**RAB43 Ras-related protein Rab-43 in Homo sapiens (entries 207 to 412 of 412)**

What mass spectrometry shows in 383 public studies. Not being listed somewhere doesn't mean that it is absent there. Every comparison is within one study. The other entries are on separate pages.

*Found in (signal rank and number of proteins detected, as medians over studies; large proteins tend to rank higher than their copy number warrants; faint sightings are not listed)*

• HT-1080 cells: #4400 of 8200 (3 studies, 2900 to 5400)
• sperm: #3500 of 5000 (3 studies, 1300 to 4300)
• pancreatic tumor: #4400 of 8200 (2 studies, 3900 to 5000)
• U2OS cells: #4300 of 7600 (7 studies, 2100 to 5100)
• endothelial colony forming cells: #4500 of 8300 (1 study)
• SW1463 cells: #4600 of 8600 (1 study)
• GP2d cells: #3900 of 6200 (1 study)
• RKO cells: #3800 of 5900 (1 study)
• A549 cells: #4500 of 7900 (5 studies, 1200 to 5600)
• cultured adipocytes: #3900 of 6000 (1 study)
• HCCLM3 cells: #3800 of 5800 (1 study)
• urothelial cells (Homo sapiens with BK polyomavirus): #4400 of 7500 (1 study)
• colorectal tumor: #5100 of 10000 (1 study)
• exocrine pancreas: #4200 of 6700 (1 study)
• T47D cells: #4200 of 6900 (1 study)
• hepatic stellate cells: #4100 of 6400 (1 study)
• Kasumi-1 cells: #4000 of 5900 (1 study)
• GAMG cells: #4300 of 7000 (2 studies, 3700 to 4900)
• cultured cancer cells: #4700 of 8300 (1 study)
• K562 cells: #4300 of 6900 (5 studies, 3000 to 4900)
• mesenchymal stem cells: #4300 of 6900 (2 studies, 3500 to 5200)
• NCI-H2030 cells: #4700 of 7900 (1 study)
• BT-549 cells: #4400 of 7000 (1 study)
• MDA-MB-468 cells: #5400 of 11000 (1 study)
• HCT116 cells: #4400 of 7000 (6 studies, 2400 to 6200)
• skin tumor: #4200 of 6500 (1 study)
• urothelial cells: #4600 of 7500 (1 study)
• OECM-1 cells: #4300 of 6700 (1 study)
• MelJuSo cells: #4300 of 6700 (1 study)
• pancreatic islets: #4400 of 6900 (1 study)
• Hep3B2.1-7 cells: #4300 of 6600 (1 study)
• glioma stem cells: #4900 of 8500 (2 studies, 3900 to 5900)
• retinal pigment epithelium: #4500 of 7100 (1 study)
• colon organoids: #4600 of 7500 (1 study)
• fibroblasts (Homo sapiens with human cytomegalovirus): #4400 of 6600 (1 study)
• articular chondrocytes: #4600 of 7200 (1 study)
• AsPC-1 cells: #4400 of 6700 (1 study)
• MOLT-4 cells: #4200 of 6100 (1 study)
• liver sinusoidal endothelial cells: #4500 of 6800 (1 study)
• intestinal organoid monolayers (Homo sapiens with microbial community): #4300 of 6300 (1 study)
• aortic endothelial cells: #5100 of 8600 (1 study)
• NCI-H1568 cells: #4700 of 7200 (1 study)
• A549 cells (Homo sapiens with Influenza A virus): #5200 of 8800 (2 studies, 5000 to 5400)
• valve interstitial cells: #4800 of 7600 (1 study)
• T-ALL cells: #4800 of 7500 (1 study)
• brain endothelial cells: #5200 of 8500 (1 study)
• OV81.2 cells: #4800 of 7200 (1 study)
• LPS141 cells: #4600 of 6600 (1 study)
• cardiac endothelial cells: #5200 of 8400 (1 study)
• HEK293 cells: #5300 of 8900 (3 studies, 2300 to 5400)
• blood outgrowth endothelial cells: #5200 of 8300 (1 study)
• lung endothelial cells: #5200 of 8500 (1 study)
• SW620 cells: #5000 of 7900 (1 study)
• SK-MEL-147 cells: #5100 of 8000 (1 study)
• HMy2.C1R cells: #5000 of 7700 (1 study)
• KM12SM cells: #4600 of 6700 (1 study)
• OCI-Ly1 cells: #5100 of 7900 (1 study)
• HEK293T cells: #5500 of 9100 (4 studies, 3100 to 6400)
• BLM cells: #5100 of 7700 (1 study)
• SaOS-2 cells: #4800 of 7000 (1 study)
• metastatic pancreatic ductal adenocarcinoma tumor: #4900 of 7000 (1 study)
• SW1990 cells: #4900 of 7000 (1 study)
• MEL202 R625G-DEG cells: #5200 of 7900 (1 study)
• EBC-1 cells: #4900 of 7100 (1 study)
• MCF7 and T47D cells: #5100 of 7400 (1 study)
• LM2 cells: #5100 of 7400 (1 study)
• fibroblasts (Homo sapiens with Murine respirovirus): #5100 of 7300 (1 study)
• 1BR3-hTERT cells: #5200 of 7400 (1 study)
• kidney endothelial cells: #5700 of 8500 (1 study)
• LP-1 cells: #5600 of 8100 (1 study)
• JJN-3 cells: #5700 of 8400 (1 study)
• NCI-H929 cells: #5700 of 8500 (1 study)
• prostate cancer cells: #6100 of 9600 (1 study)
• iPSC-derived dopaminergic neurons: #5800 of 8800 (1 study)
• 1321N1 cells: #7000 of 11000 (1 study)

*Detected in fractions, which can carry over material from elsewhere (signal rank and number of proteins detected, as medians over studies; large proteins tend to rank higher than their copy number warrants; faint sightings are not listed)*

• SHEP21N cells, membranes: #170 of 3200 (1 study)
• NCCIT cells, membranes: #230 of 3400 (1 study)
• BxPC-3 cells, extracellular vesicles (Homo sapiens with Rattus norvegicus): #170 of 960 (1 study)
• BxPC-3 cells, extracellular vesicles: #140 of 650 (1 study)
• THP-1 macrophages, lipid droplets: #250 of 1600 (1 study)
• umbilical vein endothelial cells, mitochondria: #490 of 2900 (1 study)
• HEK293T cells, REEP5-positive ER membrane vesicles: #620 of 3700 (1 study)
• induced pluripotent stem cells, mitochondria-enriched membranes: #720 of 3300 (1 study)
• bronchial epithelial cells, mucus: #960 of 4000 (1 study)
• nasal epithelial cells, mucus: #960 of 4000 (1 study)
• A549 cells, late endosomes (Homo sapiens with Influenza A virus): #1300 of 7200 (1 study)
• SK-N-AS cells, plasma membrane: #1300 of 4400 (1 study)
• IMR-90 cells, soluble fraction: #1700 of 7100 (1 study)
• A549 cells, early endosomes (Homo sapiens with Influenza A virus): #2100 of 7400 (1 study)

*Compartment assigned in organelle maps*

• plasma membrane (UniProt gives cytoplasmic vesicle and phagosome): U2OS cells, liver, SGBS adipocytes
• Golgi apparatus, including endosome and lysosome: HCC827 cells, MCF7 cells, NCI-H322 cells, U251 cells

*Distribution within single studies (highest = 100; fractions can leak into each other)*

• HCC1569 cells 100, HCC70 cells 82, HCC1937 cells 62, HCC1954 cells 57, down to SK-BR-3 cells 36
• BT-20 cells 100, HCC1419 cells 67, SUM149PT cells 63, MDA-MB-157 cells 60, down to T47D cells 37
• hepatocytes 100, Kupffer cells 28, hepatic stellate cells 10, liver sinusoidal endothelial cells 6
• KOPN-8 cells cell surface 100, BEL-1 cells cell surface 58, SUP-B15 cells cell surface 46, TOM-1 cells cell surface 25, down to RS4;11 cells cell surface 12
• MOLT-14 cells 100, TALL-104 cells 80, MOLT-13 cells 78, MOLT-17 cells 76, down to MN-60 cells 32
• SU.86.86 cells 100, KYSE-270 cells 60, TT cells 23, COR-L24 cells 3
• fractions of trophectoderm stem cells: nanovesicles 100, extracellular vesicles 60, whole 32
• CAL-33 cells 100, SK-N-AS cells 72, Jurkat cells 65, HEK293T cells 25
• A431 cells 100, Jurkat cells 48, MCF7 cells 45, SK-MEL-2 cells 33, down to BLM cells 15
• HPAC cells 100, PANC-1 cells 45, MIA PaCa-2 cells 33, AsPC-1 cells 28, down to SW1990 cells 20
• fractions of HEK293T cells: REEP5-positive ER membrane vesicles 100, microsomes 26, whole 10
• fractions of HEK293T cells: SEC61b-positive ER membrane vesicles 100, microsomes 48, whole 28

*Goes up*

• BRAF-inhibitor-resistant A375R vs parental A375, both DMSO-treated [BRAF-inhibitor-resistant human A375R melanoma cells selected with PLX4032 vs human A375 melanoma cells]: 1.8x (n=4)
• IFN-beta deltaS13 10x vs mock [human A549 lung epithelial cells carrying an ISG15-promoter Renilla reporter (AIR cells)]: 2.2x (n=3)
• osteogenic induction for 14 days vs growth medium (day 0), mock control cells [human ASC/TERT1 adipose-derived mesenchymal stem cells carrying an empty vector]: 4.8x (n=3)
• triple-negative breast tumor vs matched adjacent non-tumor tissue [surgically resected breast tissue from patients with triple-negative breast cancer]: 1.5x (n=9)
• interferon gamma (600 ng/ml, 48 h) vs DMSO vehicle control [colorectal cancer patient-derived organoid cells expanded in culture]: 1.5x (n=3)
• 1% O2 vs 20% O2 for 7 days [primary human coronary artery endothelial cells cultured for 7 days]: 1.6x (n=5)
• Torin plus ATR inhibitor vs Torin alone [cultured human cells (FamC set)]: 1.6x (n=4)
• Torin plus ATR inhibitor vs Torin alone [cultured human cells (FamB set)]: 1.5x (n=4)
• STM METTL3 inhibitor vs DMSO [cultured human cells]: 1.3x (n=4)
• rosiglitazone vs solvent control [adipocytes differentiated in culture from stromal vascular fraction cells of human subcutaneous adipose tissue]: 1.5x (n=7)
• HSV-1 infection 48 h vs 0 h [human gingival fibroblasts cultured in vitro]: 1.5x (n=3)
• HSV-1 infection 72 h vs 0 h [human gingival fibroblasts cultured in vitro]: 1.6x (n=3)
• chronic heat stress 39 °C for 4 days vs 37 °C, Hsp90α knockout [human HEK293T cells]: 1.5x (n=3)
• 14 days on 2D polystyrene vs day 0 [CD34-positive hematopoietic stem cells from mobilized peripheral blood of healthy donors, expanded in vitro]: 1.7x (n=4)
• 14 days on 3D PDMS scaffolds vs day 0 [CD34-positive hematopoietic stem cells from mobilized peripheral blood of healthy donors, expanded in vitro]: 1.7x (n=4)
• venetoclax-azacitidine resistant subline vs parental [human HL-60 acute myeloid leukemia cells]: 1.9x (n=4)
• Torin2 (24 h) vs DMSO [human HMC3 microglial cells]: 1.8x (n=3)
• induced hepatocytes vs iPSCs, both control [induced hepatocytes differentiated from human iPSCs in culture vs human induced pluripotent stem cells]: 2x (n=5)
• day 17 of differentiation vs day 0 [human induced pluripotent stem cells differentiated into keratinocytes in culture]: 1.8x (n=5)
• day 11 of differentiation vs day 0 iPSCs [human Ff-I01 iPSCs differentiated into hepatocyte-like cells in 2D culture]: 2.3x (n=3)
• day 13 of differentiation vs day 0 iPSCs [human Ff-I01 iPSCs differentiated into hepatocyte-like cells in 2D culture]: 3.6x (n=3)
• day 17 of differentiation vs day 0 iPSCs [human Ff-I01 iPSCs differentiated into hepatocyte-like cells in 2D culture]: 3.5x (n=2)
• day 21 of differentiation vs day 0 iPSCs [human Ff-I01 iPSCs differentiated into hepatocyte-like cells in 2D culture]: 3.6x (n=3)
• apical-out suspension culture vs Matrigel culture, both in differentiation medium for 6 days [human jejunal enteroids derived from adult stem cells]: 2.1x (n=4)
• activation for 18 h vs unstimulated [human Jurkat T cells]: 1.6x (n=3)
• MYLIP knockdown vs non-targeting control [lysosomes isolated by Lyso-IP from human K562 CRISPRi cells (total lysosomal extract)]: 1.4x (n=3)
• ATP6V1E1 knockdown vs non-targeting control [lysosomes isolated by Lyso-IP from human K562 CRISPRi cells (total lysosomal extract)]: 1.3x (n=3)
• 10 nM R1881 vs ethanol vehicle [human LNCaP cells grown in charcoal-stripped serum medium]: 1.9x (n=3)
• compound T (48 h) vs DMSO [human LNCaP cells]: 1.6x (n=3)
• CL1-5 cell line vs CL1-0 cell line [membrane proteins from human lung adenocarcinoma cell lines]: 2.4x (n=3)
• TGF-β1 (10 days) vs untreated [human MCF10A cells]: 1.6x (n=2)
• palbociclib (7 days) vs DMSO, in serum-containing medium [human MDA-MB-231 breast cancer cells]: 1.9x (n=2)
• IFN-γ (48 h) vs no IFN-γ, both with negative control siRNA [human NCI-H1944 lung adenocarcinoma cells]: 1.5x (n=3)
• IFN-γ (48 h) vs no IFN-γ, both with PTP4A1 siRNA [human NCI-H1944 lung adenocarcinoma cells]: 1.5x (n=3)
• doxycycline-induced CDS2 knockout vs DMSO vehicle [human OMM2.5 uveal melanoma cells expressing Cas9 with a doxycycline-inducible CDS2 sgRNA]: 1.5x (n=3)
• JWJ-01-306 (5 days) vs DMSO [human pancreatic ductal adenocarcinoma cells]: 1.7x (n=3)
• PC3 prostate cancer cells vs benign RWPE-1 cells, both in MEM [human PC3 prostate cancer cells vs human RWPE-1 benign prostate epithelial cells]: 1.8x (n=3)
• CTCF degradation by IAA (48 h) vs untreated [human SEM B-cell acute lymphoblastic leukemia cells carrying an auxin-inducible degron on CTCF]: 1.4x (n=3)
• 10 µM TBBPA vs DMSO (4 days) [in vitro differentiated human SGBS adipocytes]: 1.8x (n=4)
• 10 µM TCBPA vs DMSO (4 days) [in vitro differentiated human SGBS adipocytes]: 1.9x (n=4)
• rosiglitazone vs DMSO (8 days) [in vitro differentiated human SGBS adipocytes]: 1.5x (n=3)
• 10 µM TBBPA vs DMSO (8 days) [in vitro differentiated human SGBS adipocytes]: 2.1x (n=4)
• 10 µM TCBPA vs DMSO (8 days) [in vitro differentiated human SGBS adipocytes]: 2.5x (n=4)
• CDS2 knockout vs control sgRNA [human SK-MEL-2 melanoma cells]: 1.5x (n=4)
• EZH2 inhibitor vs DMSO [human SU-DHL-6 diffuse large B cell lymphoma cells]: 1.5x (n=4)
• PMA-differentiated M0 macrophages vs undifferentiated THP-1 monocytes [PMA-differentiated human THP-1 macrophages vs human THP-1 cells]: 1.9x (n=3)
• 1 nM R1881 for 28 h vs DMSO [human VCaP prostate cancer cells after 2 days in hormone-deprived medium]: 1.5x (n=3)

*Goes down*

• EBV infection (2 days) vs uninfected [primary B cells isolated from human peripheral blood and cultured]: 1.5x (n=3)
• EBV infection (4 days) vs uninfected [primary B cells isolated from human peripheral blood and cultured]: 1.6x (n=3)
• EBV infection (7 days) vs uninfected [primary B cells isolated from human peripheral blood and cultured]: 1.4x (n=3)
• cortical organoids (IDMA medium) vs undifferentiated iPSCs [10-week cortical organoids differentiated from human induced pluripotent stem cells vs human induced pluripotent stem cells (UCLiOO017-A-1 line)]: quantified only in iPSC (n=3)
• Torin vs DMSO [cultured human cells (FamC set)]: 1.5x (n=4)
• Torin vs DMSO [cultured human cells (FamB set)]: 1.5x (n=4)
• embryoid bodies vs iPSCs [embryoid bodies differentiated from human hi12 iPSCs vs human hi12 induced pluripotent stem cells]: 1.8x (n=3)
• MARCHF6 knockout vs non-targeting control [human HEK293T cells]: 1.3x (n=3)
• PNPLA3-I148M vs wild-type PNPLA3, both treated with oleic acid for 16 h [human Hep3B hepatoma cells with endogenous PNPLA3 (HiBiT-tagged)]: 1.3x (n=8)
• HNF4A DNA-binding domain deletion vs wild type, at day 9 [hepatic progenitor cells (day 9 of differentiation) derived from human embryonic stem cells]: 2.3x (n=4)
• HNF4A DNA-binding domain deletion vs wild type, at day 16 [immature hepatocytes (day 16 of differentiation) derived from human embryonic stem cells]: 1.6x (n=4)
• NCGC-6782 (1 µM, 24 h) vs DMSO [human HT-1080 cells]: 1.7x (n=4)
• PSTK knockout vs wild type [human HT-1080 cells]: 1.9x (n=5)
• PSTK knockout vs wild type, both treated with BSO [human HT-1080 cells]: 2.2x (n=5)
• Ngn2-induced neurons (18 days) vs hiPSCs [human hiPSC-derived Ngn2-induced neurons vs human hiPSCs]: 3.5x (n=2)
• day 7 of neuronal induction vs undifferentiated iPSCs [human iPSC-derived cells carrying doxycycline-inducible NGN2, cultured feeder-free]: quantified only in iPSC (n=3)
• day 14 of neuronal induction vs undifferentiated iPSCs [human iPSC-derived cells carrying doxycycline-inducible NGN2, cultured feeder-free]: 4.8x (n=3)
• day 60 vs day 5 of maturation, wild type [human iPSC-derived cardiomyocytes]: 3.2x (n=3)
• passage 0 vs day 17 of differentiation [human induced pluripotent stem cells differentiated into keratinocytes in culture]: 1.8x (n=5)
• day 3 of neuronal differentiation vs undifferentiated iPSCs [human KOLF2.1J iPSCs differentiated into neurons in culture]: 5.9x (n=5)
• day 7 of neuronal differentiation vs undifferentiated iPSCs [human KOLF2.1J iPSCs differentiated into neurons in culture]: 12x (n=5)
• day 10 of neuronal differentiation vs undifferentiated iPSCs [human KOLF2.1J iPSCs differentiated into neurons in culture]: quantified only in day 0 (n=5)
• day 14 of neuronal differentiation vs undifferentiated iPSCs [human KOLF2.1J iPSCs differentiated into neurons in culture]: quantified only in day 0 (n=5)
• day 21 of neuronal differentiation vs undifferentiated iPSCs [human KOLF2.1J iPSCs differentiated into neurons in culture]: 8.5x (n=5)
• day 3 vs day 0 of doxycycline-induced NGN3 differentiation [human NGN3-inducible iPSC-derived neurons (NGN3m line) differentiated in culture]: quantified only in Day 0 (n=3)
• day 5 vs day 0 of doxycycline-induced NGN3 differentiation [human NGN3-inducible iPSC-derived neurons (NGN3m line) differentiated in culture]: quantified only in Day 0 (n=3)
• HSV-1 (MOI 1, 5 days) vs mock infection [human iPSC-derived (KOLF2.1J) neurons differentiated for 21 days]: 2.1x (n=3)
• chronic BRAF-inhibitor resistant vs parental, both DMSO-treated [human K029A melanoma cells]: 1.9x (n=3)
• large cell neuroendocrine carcinoma vs adenocarcinoma [early-stage non-small cell lung cancer tumours]: 1.5x (n=10)
• CAF-induced MDSC vs immature dendritic cells [monocyte-derived myeloid cells from healthy human blood donors]: 1.8x (n=3)
• IGF1 supplementation vs none, day 5 of differentiation [primary human myotubes differentiated in culture from skeletal muscle myoblasts in serum-free medium]: 2x (n=4)
• IGF1 supplementation vs none, day 8 of differentiation [primary human myotubes differentiated in culture from skeletal muscle myoblasts in serum-free medium]: 2.2x (n=4)
• day 10 vs day 1 of differentiation, with IGF1 [primary human myotubes differentiated in culture from skeletal muscle myoblasts in serum-free medium]: 1.8x (n=4)
• 5 uM brequinar (7 days) vs DMSO [human PaTu-8902 pancreatic cancer cells]: 1.5x (n=3)
• KSFM vs MEM culture medium in RWPE-1 cells [human RWPE-1 benign prostate epithelial cells]: 2.6x (n=3)
• Pladienolide B (1.5 nM, 48 h) vs untreated [human SW620 colorectal adenocarcinoma cells]: 1.3x (n=3)
• temozolomide for 6 days vs untreated [human U251 glioblastoma cells under continuous temozolomide treatment]: 2.3x (n=5)
• temozolomide for 10 days vs untreated [human U251 glioblastoma cells under continuous temozolomide treatment]: 1.8x (n=5)
• CPSF6 knockdown vs non-silencing control, both at 37 °C [human U-2 OS osteosarcoma cells]: quantified only in control 37 °C (n=4)
• TBXT-inhibiting DARPin D4 vs control DARPin E3_5, both with non-targeting sgRNA [human UM-Chor1 chordoma cells expressing Cas9]: 2.1x (n=3)
• TBXT-inhibiting DARPin D4 vs control DARPin E3_5, both with IGFBP3 knockout [human UM-Chor1 chordoma cells expressing Cas9]: 2x (n=3)
• reconditioning with whole blood vs decellularized [tissue-engineered human veins]: 1.9x (n=15)

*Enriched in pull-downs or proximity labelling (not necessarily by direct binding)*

• wild-type envelope pull-down vs control pull-down [anti-FLAG pull-downs from human HaCaT keratinocytes expressing FLAG-tagged dengue virus envelope protein]: 4x (n=3)
• E273T envelope pull-down vs control pull-down [anti-FLAG pull-downs from human HaCaT keratinocytes expressing FLAG-tagged dengue virus envelope protein]: 7.2x (n=3)
• wild-type envelope pull-down vs control pull-down [anti-FLAG pull-downs from human Huh7 cells expressing FLAG-tagged dengue virus envelope protein]: 12x (n=3)
• Rab3b-APEX2 pull-down vs NES-APEX2 pull-down [streptavidin pull-downs of biotinylated proteins from human umbilical vein endothelial cells (HUVEC)]: quantified only in Rab3b-APEX2 (n=3)

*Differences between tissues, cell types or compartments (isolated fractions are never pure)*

• late vs early endosomes, infected without amphotericin B [Homo sapiens A549 cells]: 1.9x higher (n=3)
• membrane/organelle fraction vs cytosol, resting cells [Homo sapiens CD4+ T cells]: 2.1x higher (n=3)
• microsomes vs cell lysate [human HEK293T cells expressing cleavable epitope-tagged REEP5]: 2.4x higher (n=3)
• microsomes vs cell lysate [human HEK293T cells expressing cleavable epitope-tagged SEC61b]: 1.6x higher (n=3)
• hepatic stellate cells vs hepatocytes [Homo sapiens]: 9.9x lower (n=3)
• HLE cells vs PH5CH hepatocytes [Homo sapiens]: 2.5x higher (n=3)
• liver sinusoidal endothelial cells vs hepatocytes [Homo sapiens]: 15x lower (n=3)
• low-density vs normal-density neutrophils, both after surgery [Homo sapiens]: 3.6x lower (n=4)
• ductal organoids vs exocrine tissue [Homo sapiens]: quantified only in Ductal organoids (n=2)
• extracellular vesicles vs whole cell lysate [Homo sapiens trophectoderm stem cells]: 2.1x higher (n=6)